Title: RALBP1, RalA-binding protein 1, Homo sapiens (entries 1 to 216 of 433)

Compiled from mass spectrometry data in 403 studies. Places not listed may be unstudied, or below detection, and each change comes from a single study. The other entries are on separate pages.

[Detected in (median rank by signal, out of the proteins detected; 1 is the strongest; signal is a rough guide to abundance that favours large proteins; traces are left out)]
thrombus | #610 of 2300 (1 study)
induced neurons | #1200 of 7600 (3 studies, 520 to 3400)
embryoid bodies | #1300 of 7200 (1 study)
prefrontal cortex | #1100 of 5100 (2 studies, 250 to 2000)
iPSC-derived retinal pigment epithelium | #1500 of 7600 (1 study)
blastocyst | #1400 of 5800 (1 study)
ovarian clear cell carcinoma cells | #1500 of 6100 (1 study)
peripheral blood AML blasts | #1500 of 5500 (1 study)
TEX cells | #1700 of 6800 (1 study)
Ishikawa cells | #1800 of 6800 (1 study)
peripheral blood leukemia cells | #1600 of 5600 (3 studies, 1300 to 2100)
BT-20 cells | #2100 of 8100 (1 study)
CA1 region of hippocampus | #1700 of 5300 (1 study)
NCI-H929 cells | #2300 of 8500 (1 study)
mesangial cells | #2100 of 6800 (1 study)
foreskin fibroblasts | #2200 of 7200 (1 study)
perirhinal cortex | #1800 of 4900 (1 study)
pancreas | #2100 of 6200 (1 study)
KBM-7 cells | #2300 of 7500 (1 study)
GSC456 glioblastoma stem cells | #2200 of 7000 (1 study)
LS180 cells | #2800 of 11000 (1 study)
U-937 cells | #2200 of 6400 (3 studies, 2100 to 3800)
MRC-5 cells | #2100 of 5900 (1 study)
U1 cells (Homo sapiens with Human immunodeficiency virus 1) | #2200 of 6400 (1 study)
liver spheroids | #2100 of 5900 (1 study)
MRC-5 cells (Homo sapiens with Simian adenovirus Y25 with Severe acute respiratory syndrome coronavirus 2) | #2100 of 5900 (1 study)
Flp-In T-REx 293 cells | #2600 of 8300 (1 study)
renal proximal tubular epithelial cells | #2400 of 7500 (1 study)
mammary epithelial and breast cancer cell lines | #1900 of 4300 (1 study)
DKFZ-BT40 cells | #2200 of 5600 (1 study)
fibroblasts (Homo sapiens with Murine respirovirus) | #2500 of 7300 (1 study)
urothelial cells | #2500 of 7500 (1 study)
iPSC-derived neural cells | #2700 of 8300 (1 study)
urothelial cells (Homo sapiens with BK polyomavirus) | #2500 of 7500 (1 study)
renal proximal tubular epithelial cells (Homo sapiens with BK polyomavirus) | #2500 of 7500 (1 study)
pericytes (Homo sapiens with Severe acute respiratory syndrome coronavirus 2) | #2400 of 6500 (1 study)
A549 cells (Homo sapiens with Simian adenovirus Y25 with Severe acute respiratory syndrome coronavirus 2) | #2400 of 6400 (1 study)
esophagus | #2300 of 6000 (1 study)
blood neutrophils | #1900 of 4000 (3 studies, 1700 to 2500)
bronchoalveolar lavage fluid | #2100 of 4600 (1 study)
neutrophils | #1800 of 3200 (1 study)
Caco-2 cells | #2700 of 7100 (2 studies, 1900 to 3400)
sperm | #2600 of 6800 (2 studies, 2300 to 3000)
kidney tubular epithelial cells | #3000 of 9200 (1 study)
valve interstitial cells | #2800 of 7600 (1 study)
pericytes (Homo sapiens with Human immunodeficiency virus 1 with Severe acute respiratory syndrome coronavirus 2) | #2600 of 6500 (1 study)
bone marrow mesenchymal stem cells | #2700 of 7100 (1 study)
giant cell tumor of bone cells | #2700 of 7000 (1 study)
1BR3-hTERT cells | #2800 of 7400 (1 study)
metastatic pancreatic ductal adenocarcinoma tumor | #2700 of 7000 (1 study)
pericytes | #2700 of 6500 (1 study)
Kasumi-1 cells | #2400 of 5000 (2 studies, 1700 to 3100)
MCF7 and T47D cells | #2900 of 7400 (1 study)
hippocampal graft (Homo sapiens with Mus musculus) | #3000 of 7600 (1 study)
Ramos cells | #2700 of 6600 (3 studies, 2600 to 4100)
1321N1 cells | #3500 of 11000 (1 study)
iPSC-derived neuronal cells | #3000 of 7600 (1 study)
midbrain organoids | #2700 of 6300 (1 study)
JJN-3 cells | #3100 of 8400 (1 study)
prostate tumor orthograft (Homo sapiens with Mus musculus) | #1800 of 2700 (1 study)
tumor | #2700 of 6200 (1 study)
hippocampus | #2200 of 4200 (3 studies, 1700 to 2500)
VCaP cells | #2900 of 7100 (1 study)
cerebral cortex | #2600 of 5600 (3 studies, 2600 to 3700)
entorhinal cortex | #2400 of 4800 (1 study)
ARPE-19 cells | #3200 of 8300 (1 study)
fibroblasts | #3100 of 7500 (2 studies, 2500 to 3600)
dorsolateral prefrontal cortex | #1900 of 2800 (1 study)
macrophages | #2200 of 3900 (1 study)
osteosarcoma cells | #3000 of 7100 (1 study)
choroid plexus organoids | #2800 of 6300 (1 study)
SK-MEL-28 cells | #3700 of 11000 (1 study)
aortic smooth muscle cells | #2600 of 5300 (1 study)
blood platelets | #2300 of 4100 (1 study)
cervical squamous cell carcinoma cells | #2900 of 6300 (1 study)
trophoblast stem cells | #2700 of 5200 (2 studies, 2000 to 3300)
synovial membrane | #3100 of 7000 (1 study)
osteoblasts | #3200 of 7100 (1 study)
SNU-C5 cells (Homo sapiens with Escherichia coli) | #3600 of 9100 (1 study)
cultured breast cell line | #3200 of 6900 (1 study)
endothelial colony forming cells | #3500 of 8300 (1 study)
liver | #3200 of 6900 (2 studies, 2300 to 4100)
RCC4 cells | #3100 of 6300 (1 study)
iPSC-derived neurons | #3500 of 8200 (2 studies, 2500 to 4500)
BxPC-3 cells | #2200 of 3400 (2 studies, 2200 to 2300)
NALM-6 cells | #3500 of 8100 (1 study)
OCI-Ly1 cells | #3400 of 7900 (1 study)
ovarian tumor | #3700 of 8900 (1 study)
SNU-C5 cells | #3500 of 8000 (1 study)
embryonic stem cells | #3800 of 9300 (2 studies, 3600 to 3900)
MDA-MB-468 cells | #3200 of 6700 (3 studies, 2700 to 3600)
HFFF-TERT fibroblasts (Homo sapiens with Human betaherpesvirus 5) | #3400 of 7800 (1 study)
QBI-293 cells | #3300 of 7000 (1 study)
bone marrow plasma cells | #3000 of 5900 (1 study)
HT-1080 cells | #3600 of 8500 (2 studies, 3000 to 4300)
white matter | #3300 of 6900 (1 study)
iPSC-derived astrocytes | #3300 of 6900 (2 studies, 2000 to 4500)
cholangiocytes | #3400 of 7500 (1 study)
HMC3 cells | #3600 of 8100 (2 studies, 2800 to 4300)
RS4;11 cells | #3000 of 5800 (1 study)
dermal fibroblasts | #3100 of 5900 (3 studies, 51 to 4600)
N/TERT-1 keratinocytes | #3300 of 6900 (1 study)
dermal microvascular endothelial cells | #3200 of 6500 (1 study)
DLD-1 cells | #3900 of 9300 (2 studies, 3600 to 4200)
Caco-2 cells (Homo sapiens with Severe acute respiratory syndrome coronavirus 2) | #3500 of 7400 (1 study)
SH-SY5Y cells | #3700 of 8400 (9 studies, middle half 3700 to 3800)
hepatocytes | #3000 of 5200 (2 studies, 2400 to 3500)
THP-1 macrophages (Homo sapiens with Vaccinia virus) | #3500 of 7200 (1 study)
H460 cells | #3300 of 6500 (1 study)
OVCAR-8 cells | #3400 of 6600 (1 study)
lung | #4100 of 9800 (2 studies, 3100 to 5100)
Mast97 cells | #3900 of 8700 (1 study)
proximal tubular epithelial cells | #3300 of 6400 (1 study)
Jurkat cells | #3600 of 7500 (8 studies, middle half 3100 to 3800)
placenta barrier model | #3500 of 7000 (1 study)
MCF-7 cells | #3600 of 7400 (11 studies, middle half 3400 to 4200)
A673 cells | #3200 of 5900 (2 studies, 3000 to 3400)
left ventricle | #3400 of 6700 (2 studies, 3100 to 3800)
HEK293 cells | #3600 of 7300 (21 studies, middle half 2400 to 4500)
MM6 cells | #3200 of 5900 (1 study)
THP-1 macrophages | #3100 of 5500 (4 studies, 3000 to 3500)
KM12SM cells | #3400 of 6700 (1 study)
RKO cells | #3500 of 7000 (5 studies, 3400 to 4700)
BT-549 cells | #3600 of 7200 (2 studies, 3500 to 3700)
MV4-11 cells | #3600 of 7400 (3 studies, 3000 to 3800)
induced pluripotent stem cells | #3700 of 7800 (8 studies, middle half 2500 to 4000)
MAST109 cells | #3900 of 8700 (1 study)
SUM159PT cells | #3500 of 6800 (2 studies, 3100 to 3900)
mobilized peripheral blood CD34+ cells | #3900 of 8300 (1 study)
T cells | #3000 of 5100 (1 study)
ME-1 cells | #3200 of 5800 (1 study)
trophectoderm-like cells | #4000 of 8600 (1 study)
colorectal cancer organoids | #3400 of 6400 (1 study)
KMS-34 cells | #2900 of 4700 (1 study)
skin | #3100 of 5200 (1 study)
MOLT-4 cells | #3200 of 5600 (2 studies, 2900 to 3500)
SEM cells | #3900 of 8100 (1 study)
RC-K8 cells | #3800 of 7800 (1 study)
EOL-1 cells | #3300 of 5900 (1 study)
head and neck squamous cell carcinoma tumor | #4100 of 9200 (1 study)
bronchial epithelial cells (Homo sapiens with Severe acute respiratory syndrome coronavirus 2) | #3200 of 5400 (1 study)
T-ALL cells | #3700 of 7500 (1 study)
GAMG cells | #3600 of 7000 (2 studies, 2400 to 4800)
LS1034 cells | #3800 of 7900 (1 study)
SKM-1 cells | #3400 of 6000 (1 study)
KCNR cells | #4100 of 8700 (1 study)
SK-MEL-2 cells | #3900 of 8000 (1 study)
OCI-AML2 cells | #3200 of 5200 (2 studies, 2700 to 3700)
HCT116 cells | #3600 of 6700 (13 studies, middle half 2900 to 4000)
HEK293T cells | #3800 of 7600 (13 studies, middle half 3500 to 4700)
Huh7 cells | #3800 of 7600 (7 studies, 2800 to 5200)
intermediate monocytes | #2800 of 4100 (1 study)
MDA-MB-231 cells | #3600 of 6800 (10 studies, middle half 3600 to 4000)
vertebra | #3300 of 5700 (1 study)
HL-60 cells | #3300 of 5500 (2 studies, 2800 to 3800)
T47D cells | #3500 of 6400 (2 studies, 3400 to 3600)
breast tumor | #3600 of 6700 (1 study)
UM-UC-3 cells | #3200 of 5200 (1 study)
UT-7 cells | #3400 of 5900 (1 study)
CD4+ T cells | #3900 of 7700 (1 study)
bronchial epithelial cells | #3300 of 5500 (1 study)
DKFZ-BT66 cells | #3400 of 5700 (1 study)
kidney | #3600 of 6400 (1 study)
PLB-985 cells | #3500 of 5900 (1 study)
Calu-3 cells (Homo sapiens with Severe acute respiratory syndrome coronavirus 2) | #3900 of 7400 (2 studies, 3800 to 4000)
MOLM-13 cells | #4000 of 7600 (2 studies, 3700 to 4200)
lung tumor | #3800 of 6800 (2 studies, 3400 to 4100)
Mono-Mac-6 cells | #3500 of 6000 (1 study)
leukemic stem/progenitor cells | #4000 of 7800 (1 study)
NCI-H2030 cells | #4100 of 7900 (1 study)
PSN1 cells | #4300 of 8900 (1 study)
HFFF-TERT fibroblasts (Homo sapiens with human cytomegalovirus) | #3900 of 7300 (1 study)
OECM-1 cells | #3800 of 6700 (1 study)
22Rv1 cells | #3800 of 6700 (3 studies, 1800 to 4600)
ML-2 cells | #3500 of 5800 (1 study)
MM.1S cells | #3800 of 7000 (3 studies, 3400 to 4600)
iPSC-derived cardiomyocyte differentiation culture | #3000 of 4400 (1 study)
prostate cancer cells | #4500 of 9600 (1 study)
bronchial epithelial cells (Homo sapiens with Severe acute respiratory syndrome-related coronavirus) | #3400 of 5400 (1 study)
lymphoma cell lines | #4400 of 9100 (1 study)
AGS cells | #3700 of 6400 (2 studies, 3400 to 4000)
SW620 cells | #4000 of 7300 (2 studies, 3500 to 4400)
colon goblet cells | #3800 of 6800 (1 study)
Panc 10.05 cells | #3400 of 5500 (1 study)
KM12C cells | #3800 of 6800 (1 study)
kidney tubulointerstitium | #3800 of 6800 (1 study)
A431 cells | #4200 of 8000 (2 studies, 3900 to 4400)
mesenchymal stem cells | #3900 of 6900 (2 studies, 3200 to 4500)
peripheral blood mononuclear cells | #3700 of 6300 (3 studies, 3400 to 4000)
pleura | #3500 of 5500 (1 study)
KG-1 cells | #3600 of 6000 (1 study)
H1299 cells | #4100 of 7500 (2 studies, 3400 to 4800)
lentoid bodies | #4400 of 8700 (1 study)
skin tumor | #3800 of 6500 (1 study)
MCF10A cells | #4100 of 7400 (3 studies, 3100 to 4400)
LM2 cells | #4100 of 7400 (1 study)
IMR-90 cells | #4400 of 8500 (1 study)
K029A cells | #3900 of 6600 (1 study)
OVCAR-3 cells | #4400 of 8700 (2 studies, 4300 to 4500)
HEL92.1.7 cells | #3600 of 5800 (1 study)
HEK293T cells (Homo sapiens with Severe acute respiratory syndrome coronavirus 2) | #3500 of 5200 (1 study)
CD4+CCR6+ T cells | #3400 of 5000 (1 study)
HT-29 cells | #4400 of 8300 (4 studies, 3400 to 5500)
breast | #3700 of 5900 (1 study)
colon organoids | #4100 of 7500 (1 study)
BT-474 cells | #3800 of 6100 (3 studies, 3600 to 5200)
Huh7 cells (Homo sapiens with MERS coronavirus) | #4000 of 6900 (1 study)
skull | #3500 of 5100 (1 study)
THP-1 cells | #3800 of 6100 (7 studies, 2500 to 4300)
293T cells | #4200 of 7600 (1 study)
patient-derived tumoroids | #4000 of 6600 (1 study)
pancreatic tumor | #4400 of 8200 (2 studies, 4200 to 4600)
293T cells (Homo sapiens with Severe acute respiratory syndrome coronavirus 2) | #4200 of 7600 (1 study)
prostate cancer organoids | #4100 of 7100 (1 study)
LPS141 cells | #4400 of 8200 (1 study)
COR-L24 cells | #4500 of 8500 (1 study)